== Sptbn4 (Spectrin beta chain), Mus musculus ==

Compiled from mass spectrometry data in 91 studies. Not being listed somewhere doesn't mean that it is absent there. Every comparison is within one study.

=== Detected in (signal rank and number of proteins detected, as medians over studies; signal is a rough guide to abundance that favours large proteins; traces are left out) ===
thalamus	no. 330 of 8800 (1 study)
prefrontal cortex	no. 740 of 5600 (4 studies, 330 to 2100)
circle of Willis	no. 680 of 4000 (1 study)
primary neurons	no. 1200 of 9200 (1 study)
striatum	no. 1000 of 4900 (6 studies, 310 to 2400)
cerebral cortex	no. 1200 of 6300 (7 studies, 350 to 2500)
brain	no. 1300 of 5800 (25 studies, middle half 840 to 1800)
olfactory bulb	no. 1400 of 5200 (2 studies, 860 to 1800)
mixed forebrain culture	no. 1200 of 3300 (1 study)
hippocampus	no. 1500 of 5300 (20 studies, middle half 930 to 1700)
heart infarct border zone	no. 1200 of 2900 (1 study)
cerebellum	no. 1600 of 4800 (6 studies, 810 to 2200)
tendon	no. 1200 of 2300 (1 study)
hypothalamus	no. 2100 of 6200 (4 studies, 820 to 3100)
cultured hippocampal neurons	no. 1800 of 4400 (1 study)
MIN6 cells	no. 2800 of 8300 (1 study)
hippocampal neurons	no. 2700 of 8000 (1 study)
Purkinje cells	no. 1600 of 2600 (1 study)
medial prefrontal cortex	no. 1600 of 2400 (1 study)
dentate gyrus	no. 2200 of 4700 (1 study)
cortex	no. 2500 of 5400 (2 studies, 1400 to 3500)
quadriceps muscle	no. 1900 of 3100 (1 study)
midbrain	no. 2600 of 5100 (1 study)
retina	no. 3000 of 4500 (1 study)
forebrain	no. 4000 of 7600 (1 study)
blood progenitor cells	no. 4300 of 8300 (1 study)
nucleus accumbens	no. 3500 of 5400 (1 study)
brain endothelial cells	no. 5100 of 7200 (1 study)

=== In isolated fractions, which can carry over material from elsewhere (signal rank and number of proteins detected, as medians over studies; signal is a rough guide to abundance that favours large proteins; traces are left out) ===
cerebral cortex, synaptoneurosomes	no. 270 of 8600 (1 study)
striatum, synaptosomes	no. 320 of 7800 (1 study)
spinal cord, insoluble fraction	no. 260 of 3800 (1 study)
cerebral cortex, synaptic fraction	no. 270 of 1700 (1 study)
brain, synaptoneurosomes	no. 600 of 4300 (1 study)
hippocampus, synaptosomes	no. 970 of 8100 (1 study)
cerebral cortex, synaptosomes	no. 970 of 8100 (1 study)
cerebral cortex, cytosol	no. 1900 of 8200 (1 study)
hippocampus, cytosol	no. 1900 of 7800 (1 study)

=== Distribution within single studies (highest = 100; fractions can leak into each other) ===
brain 100, liver 24, kidney 23
brain 100, liver 34, kidney 33

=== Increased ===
4 weeks vs 1 week of age, in brain of C57BL/6J mice: 2.4× (n=9)

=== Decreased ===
heterozygous Chchd10 mutant knock-in vs wild type, in heart tissue of mice: 1.8× (n=4)

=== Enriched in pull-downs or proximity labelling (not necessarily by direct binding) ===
anti-RBM5 rabbit antibody pull-down vs no-antibody control, wild type, in brain tissue of wild-type and R6/2 Huntington's disease model mice, co-immunoprecipitation: quantified only in WT RBM5 rabbit Ab (n=4)

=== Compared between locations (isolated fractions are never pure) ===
brain capillary fraction vs whole brain lysate, in Mus musculus: 16× higher (n=4)
isolated brain endothelial cells vs full brain tissue, in Mus musculus: 50× lower (n=4)
kidney vs brain, in Mus musculus: 4.3× lower (n=2)
kidney vs brain, in Mus musculus: 3.1× lower (n=2)
liver vs brain, in Mus musculus: 4.1× lower (n=2)
liver vs brain, in Mus musculus: 3× lower (n=2)

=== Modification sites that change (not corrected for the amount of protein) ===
S1868 phosphorylation (E9PX29): pilocarpine-induced status epilepticus vs mock treatment, both 4 h after, diazepam given to both, in hippocampus of adult male C57BL/6N mice: 1.5× higher (n=4)
S286 phosphorylation (Q91ZE6): etoposide (0.5 µM, 4 h) vs untreated, in mouse embryonic stem cells grown in SILAC medium: 1.7× lower (n=2)
T2301 phosphorylation (Q91ZE6): high KCl (56 mM, 5 min) vs low KCl (5.6 mM, 5 min), in cultured hippocampal neurons from mouse embryos (DIV21): 1.4× lower (n=4)
T2306 phosphorylation (E9PX29): pilocarpine-induced status epilepticus vs mock treatment, both 4 h after, diazepam given to both, in hippocampus of adult male C57BL/6N mice: 1.4× higher (n=4)